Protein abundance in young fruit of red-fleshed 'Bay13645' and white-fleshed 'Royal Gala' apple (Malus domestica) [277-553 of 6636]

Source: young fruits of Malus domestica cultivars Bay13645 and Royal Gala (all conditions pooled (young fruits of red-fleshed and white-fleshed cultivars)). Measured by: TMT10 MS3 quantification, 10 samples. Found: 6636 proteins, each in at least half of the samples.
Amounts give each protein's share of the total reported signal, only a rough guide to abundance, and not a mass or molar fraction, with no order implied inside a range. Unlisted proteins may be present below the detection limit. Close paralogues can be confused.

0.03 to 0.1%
• C4H1 Trans-cinnamate 4-monooxygenase
• CAD Putative cinnamyl alcohol dehydrogenase
• CAM Calmodulin
• CAS1 L-3-cyanoalanine synthase 1, mitochondrial
• CHS1 Chalcone synthase
• COQ3 Ubiquinone biosynthesis O-methyltransferase, mitochondrial
• DFR Bifunctional dihydroflavonol 4-reductase/flavanone 4-reductase
• DHAR Dehydroascorbate reductase
• DVH24_000403 RNA helicase
• DVH24_000541 AAA+ ATPase domain-containing protein
• DVH24_000651 O-fucosyltransferase family protein
• DVH24_000797 Serine hydroxymethyltransferase-like domain-containing protein
• DVH24_000881 CBM20 domain-containing protein
• DVH24_000882 NADP-dependent oxidoreductase domain-containing protein
• DVH24_000905 Importin N-terminal domain-containing protein
• DVH24_001035 fructokinase
• DVH24_001110 Uncharacterized protein
• DVH24_001493 Isopropylmalate dehydrogenase-like domain-containing protein
• DVH24_001633 Plasma membrane ATPase
• DVH24_001736 Pyruvate kinase
• DVH24_001785 Peptidase M20 dimerisation domain-containing protein
• DVH24_002599 Vacuolar protein sorting-associated protein 51 homolog
• DVH24_002607 SMP-30/Gluconolactonase/LRE-like region domain-containing protein
• DVH24_002960 NAD(P)-binding domain-containing protein
• DVH24_003052 malate dehydrogenase
• DVH24_003248 40S ribosomal protein S8
• DVH24_003882 Small ribosomal subunit protein uS5
• DVH24_003931 FAS1 domain-containing protein
• DVH24_004612 t-SNARE coiled-coil homology domain-containing protein
• DVH24_004627 60S ribosomal protein L12
• DVH24_005242 Dolichyl-diphosphooligosaccharide--protein glycosyltransferase subunit 1
• DVH24_005318 Calcineurin-like phosphoesterase domain-containing protein
• DVH24_005529 beta-glucosidase
• DVH24_005870 RuBisCO large subunit-binding protein subunit alpha
• DVH24_005983 Carbamoyl phosphate synthase arginine-specific large chain, chloroplastic
• DVH24_006091 AAA+ ATPase domain-containing protein
• DVH24_006487 Peptidase A1 domain-containing protein
• DVH24_007004 protein-disulfide reductase
• DVH24_007015 Carbonic anhydrase
• DVH24_007177 Methyltransferase
• DVH24_007237 Uncharacterized protein
• DVH24_007573 phosphoglucomutase (alpha-D-glucose-1,6-bisphosphate-dependent)
• DVH24_007700 Alanine--tRNA ligase
• DVH24_008671 Elongation factor Tu
• DVH24_009111 Tr-type G domain-containing protein
• DVH24_009141 Prostaglandin E synthase 2
• DVH24_009147 Aldose 1-epimerase
• DVH24_009155 Protein kinase domain-containing protein
• DVH24_009244 Pyruvate kinase
• DVH24_009269 Uncharacterized protein
• DVH24_009559 Chlorophyll a-b binding protein, chloroplastic
• DVH24_009614 Dolichyl-diphosphooligosaccharide--protein glycosyltransferase subunit 1
• DVH24_009714 Protein kinase domain-containing protein
• DVH24_009852 Pectate lyase superfamily protein domain-containing protein
• DVH24_009893 Aminotransferase class I/classII large domain-containing protein
• DVH24_010068 Expansin-like A2
• DVH24_010088 Protein DETOXIFICATION
• DVH24_010585 Methyltransferase
• DVH24_010801 T-complex protein 1 subunit gamma
• DVH24_010941 Succinate-semialdehyde dehydrogenase
• DVH24_010982 40S ribosomal protein S4
• DVH24_011065 V-SNARE coiled-coil homology domain-containing protein
• DVH24_011193 FAD-binding PCMH-type domain-containing protein
• DVH24_011207 Obg-like ATPase 1
• DVH24_011515 Vesicle-fusing ATPase
• DVH24_011541 Clathrin light chain
• DVH24_011575 Alpha-galactosidase
• DVH24_012011 beta-galactosidase
• DVH24_012018 Glucosidase II subunit alpha
• DVH24_012029 Methyltransferase PMT26
• DVH24_012063 Small ribosomal subunit protein uS17 N-terminal domain-containing protein
• DVH24_012113 RNA helicase
• DVH24_012214 aspartate--tRNA ligase
• DVH24_012528 Uncharacterized protein
• DVH24_012641 glycine dehydrogenase (aminomethyl-transferring)
• DVH24_013063 Dehydrin
• DVH24_013348 Cupin type-1 domain-containing protein
• DVH24_013562 NADP-dependent oxidoreductase domain-containing protein
• DVH24_013608 ubiquitinyl hydrolase 1
• DVH24_013627 factor independent urate hydroxylase
• DVH24_014076 Arginase
• DVH24_014430 14-3-3 domain-containing protein
• DVH24_014498 Enoyl reductase (ER) domain-containing protein
• DVH24_014591 Phosphomannomutase
• DVH24_014794 Peptidase M24 domain-containing protein
• DVH24_015111 Calreticulin
• DVH24_015149 Serine/threonine-protein phosphatase
• DVH24_015174 Histone H2A
• DVH24_015275 Superoxide dismutase
• DVH24_015326 ribose-5-phosphate isomerase
• DVH24_015655 Nucleolar GTP-binding protein 1
• DVH24_015685 PCI domain-containing protein
• DVH24_016383 UDP-glucose:glycoprotein glucosyltransferase
• DVH24_016528 26S proteasome non-ATPase regulatory subunit 1 homolog
• DVH24_016534 CRAL-TRIO domain-containing protein
• DVH24_016659 Serine hydroxymethyltransferase
• DVH24_016722 Glucose-6-phosphate isomerase
• DVH24_016791 Phospho-2-dehydro-3-deoxyheptonate aldolase
• DVH24_016920 Plastid lipid-associated protein/fibrillin conserved domain-containing protein
• DVH24_017075 Histone H2A
• DVH24_017467 40S ribosomal protein S14
• DVH24_017567 ABC transporter domain-containing protein
• DVH24_017613 Protein kinase domain-containing protein
• DVH24_017690 Uncharacterized protein
• DVH24_017978 3-hydroxyisobutyryl-CoA hydrolase
• DVH24_018027 3-hydroxyisobutyrate dehydrogenase-like 1, mitochondrial
• DVH24_018037 arginine--tRNA ligase
• DVH24_018064 Uncharacterized protein
• DVH24_018228 aldehyde dehydrogenase (NAD(+))
• DVH24_018303 SEC7 domain-containing protein
• DVH24_018575 Large ribosomal subunit protein eL14 domain-containing protein
• DVH24_018715 NADP-dependent oxidoreductase domain-containing protein
• DVH24_019132 1,4-alpha-glucan branching enzyme
• DVH24_019266 thioredoxin-dependent peroxiredoxin
• DVH24_019366 Small ribosomal subunit protein uS7 domain-containing protein
• DVH24_019431 Activator of Hsp90 ATPase AHSA1-like N-terminal domain-containing protein
• DVH24_019464 Uncharacterized protein
• DVH24_019923 RRM domain-containing protein
• DVH24_020211 Uncharacterized protein
• DVH24_020429 Aspartate aminotransferase
• DVH24_020537 ENTH domain-containing protein
• DVH24_020634 Subtilisin-like protease fibronectin type-III domain-containing protein
• DVH24_020857 ER membrane protein complex subunit 1
• DVH24_021412 AAA+ ATPase domain-containing protein
• DVH24_021775 Glutathione reductase
• DVH24_021942 Inosine-5-monophosphate dehydrogenase
• DVH24_022195 histidinol dehydrogenase
• DVH24_022272 Uncharacterized protein
• DVH24_022847 Chalcone-flavonone isomerase family protein
• DVH24_022884 Peroxidase
• DVH24_022891 Uncharacterized protein
• DVH24_023013 SHSP domain-containing protein
• DVH24_023137 30S ribosomal protein S8, chloroplastic
• DVH24_023241 ATP synthase subunit d, mitochondrial
• DVH24_023277 phosphoglucomutase (alpha-D-glucose-1,6-bisphosphate-dependent)
• DVH24_023415 Succinate--CoA ligase
• DVH24_023654 Rhodanese domain-containing protein
• DVH24_023656 phosphopyruvate hydratase
• DVH24_023724 Clp R domain-containing protein
• DVH24_023879 Dihydrolipoamide acetyltransferase component of pyruvate dehydrogenase complex
• DVH24_023938 Phenylalanine ammonia-lyase
• DVH24_024084 Beta-hexosaminidase
• DVH24_024189 Mitochondrial glycoprotein family protein
• DVH24_024213 Uncharacterized protein
• DVH24_024759 Tubulin beta chain
• DVH24_024823 Protein SGT1 homolog
• DVH24_024844 Pyruvate kinase
• DVH24_024897 Pectinesterase inhibitor domain-containing protein
• DVH24_025024 TATA-binding protein interacting (TIP20) domain-containing protein
• DVH24_025213 Calnexin
• DVH24_025231 Uncharacterized protein
• DVH24_025329 Beta-glucosidase-like SFR2, chloroplastic
• DVH24_025416 Dihydrolipoyl dehydrogenase
• DVH24_025492 protein-synthesizing GTPase
• DVH24_025710 K Homology domain-containing protein
• DVH24_025844 PCI domain-containing protein
• DVH24_026007 3-phosphoshikimate 1-carboxyvinyltransferase
• DVH24_026209 Peroxidase
• DVH24_026612 acetyl-CoA carboxytransferase
• DVH24_026624 Ribosomal protein L35A
• DVH24_026751 NAD(P)-binding domain-containing protein
• DVH24_026820 ADF-H domain-containing protein
• DVH24_026991 asparagine--tRNA ligase
• DVH24_027280 DYW domain-containing protein
• DVH24_027314 fumarate hydratase
• DVH24_027611 Proteasome subunit alpha type
• DVH24_027749 Small ribosomal subunit protein uS2
• DVH24_027981 Glucose-1-phosphate adenylyltransferase
• DVH24_028011 O-fucosyltransferase family protein
• DVH24_028014 indole-3-glycerol-phosphate synthase
• DVH24_028151 Uncharacterized protein
• DVH24_028361 T-complex protein 1 subunit zeta
• DVH24_028541 glucan endo-1,3-beta-D-glucosidase
• DVH24_028928 Enoyl reductase (ER) domain-containing protein
• DVH24_028996 NADP-dependent glyceraldehyde-3-phosphate dehydrogenase
• DVH24_029247 Uncharacterized protein
• DVH24_029322 Lactoylglutathione lyase
• DVH24_029358 Phosphotransferase
• DVH24_029386 Profilin
• DVH24_029686 Aconitate hydratase
• DVH24_029720 Proteasome subunit alpha type
• DVH24_029874 Succinate dehydrogenase [ubiquinone] flavoprotein subunit, mitochondrial
• DVH24_030300 4-hydroxy-4-methyl-2-oxoglutarate aldolase
• DVH24_030379 GDSL esterase/lipase
• DVH24_030398 60S ribosomal protein L23
• DVH24_030466 Aminoacyl-transfer RNA synthetases class-II family profile domain-containing protein
• DVH24_030697 Coatomer subunit delta
• DVH24_030859 CCT-theta
• DVH24_031243 H(+)-exporting diphosphatase
• DVH24_031438 Ras-related protein Rab7
• DVH24_031448 Thioredoxin domain-containing protein
• DVH24_031549 RING-type domain-containing protein
• DVH24_031582 60S ribosomal protein L7a
• DVH24_031617 Uncharacterized protein
• DVH24_031654 Glucose-6-phosphate 1-dehydrogenase
• DVH24_031733 Large ribosomal subunit protein uL15/eL18 domain-containing protein
• DVH24_031737 Titin-like
• DVH24_031782 Enoyl reductase (ER) domain-containing protein
• DVH24_031871 Auxin efflux carrier component
• DVH24_032093 phosphogluconate dehydrogenase (NADP(+)-dependent, decarboxylating)
• DVH24_032398 Thioredoxin domain-containing protein
• DVH24_032503 ABC1 atypical kinase-like domain-containing protein
• DVH24_032563 OTU domain-containing protein
• DVH24_032566 BED-type domain-containing protein
• DVH24_032568 Uncharacterized protein
• DVH24_032941 Ribulose bisphosphate carboxylase/oxygenase activase, chloroplastic
• DVH24_033020 Alpha-1,4 glucan phosphorylase
• DVH24_033114 Ras-related protein RABA2a
• DVH24_033115 Elongation factor 1-gamma
• DVH24_033347 CRAL-TRIO domain-containing protein
• DVH24_033462 Pectin acetylesterase
• DVH24_033819 Proteasome subunit beta
• DVH24_033827 Uncharacterized protein
• DVH24_033976 MICOS complex subunit MIC60
• DVH24_033999 ATP synthase 24 kDa subunit, mitochondrial
• DVH24_034018 2-isopropylmalate synthase
• DVH24_034289 D-3-phosphoglycerate dehydrogenase
• DVH24_034502 Peptidyl-prolyl cis-trans isomerase
• DVH24_034944 Uncharacterized protein
• DVH24_034995 Fructose-bisphosphate aldolase
• DVH24_035110 Glutamate dehydrogenase
• DVH24_035301 2-hydroxyacyl-CoA lyase
• DVH24_035334 Uridine 5-monophosphate synthase
• DVH24_035379 NADH dehydrogenase [ubiquinone] iron-sulfur protein 1, mitochondrial
• DVH24_035633 EF-hand domain-containing protein
• DVH24_035641 Eukaryotic translation initiation factor 3 subunit J
• DVH24_035798 60S ribosomal protein L37a
• DVH24_036211 pyruvate decarboxylase
• DVH24_036428 Pectin acetylesterase
• DVH24_036466 Uncharacterized protein
• DVH24_036507 Essential protein Yae1 N-terminal domain-containing protein
• DVH24_036639 serine--tRNA ligase
• DVH24_036709 superoxide dismutase
• DVH24_036932 Acyl carrier protein
• DVH24_036952 Enoyl reductase (ER) domain-containing protein
• DVH24_037290 Titin-like
• DVH24_037339 RRM domain-containing protein
• DVH24_037447 Pollen Ole e 1 allergen and extensin family protein
• DVH24_037469 Phosphate transporter
• DVH24_037584 Dihydrolipoamide acetyltransferase component of pyruvate dehydrogenase complex
• DVH24_038168 Uncharacterized protein
• DVH24_038787 40S ribosomal protein S23
• DVH24_038808 Proteasome subunit beta
• DVH24_039077 Ribosomal protein
• DVH24_039377 alanine--glyoxylate transaminase
• DVH24_039502 Actin
• DVH24_039537 Uncharacterized protein
• DVH24_039745 PCI domain-containing protein
• DVH24_039769 Aspartyl aminopeptidase
• DVH24_039897 Calnexin homolog
• DVH24_039898 Ribonuclease
• DVH24_039997 HpcH/HpaI aldolase/citrate lyase domain-containing protein
• DVH24_040032 Importin N-terminal domain-containing protein
• DVH24_040144 Uncharacterized protein
• DVH24_040215 Glutamine synthetase
• DVH24_040641 Uncharacterized protein
• DVH24_040746 Protein kinase domain-containing protein
• DVH24_040869 ATP citrate synthase
• DVH24_040877 alpha-glucan, water dikinase
• DVH24_041004 3-oxoacyl-[acyl-carrier-protein] reductase
• DVH24_041173 Uncharacterized protein
• DVH24_041336 Bet v I/Major latex protein domain-containing protein
• DVH24_041514 DUF3700 domain-containing protein
• DVH24_041706 peroxidase
• DVH24_041780 AAA+ ATPase domain-containing protein
• DVH24_042265 14-3-3 domain-containing protein
• DVH24_042339 Adenylyl cyclase-associated protein
• DVH24_042349 RRM domain-containing protein
• DVH24_042468 Fructose-bisphosphate aldolase
• LOX7c Lipoxygenase
• MALD3 Non-specific lipid-transfer protein
• NAD-ME2 Malic enzyme
• PFK ATP-dependent 6-phosphofructokinase
• PFP-ALPHA Pyrophosphate--fructose 6-phosphate 1-phosphotransferase subunit alpha
• PFP-BETA Pyrophosphate--fructose 6-phosphate 1-phosphotransferase subunit beta
• psbB Photosystem II CP47 reaction center protein
• TCP6 T-complex protein 1 subunit delta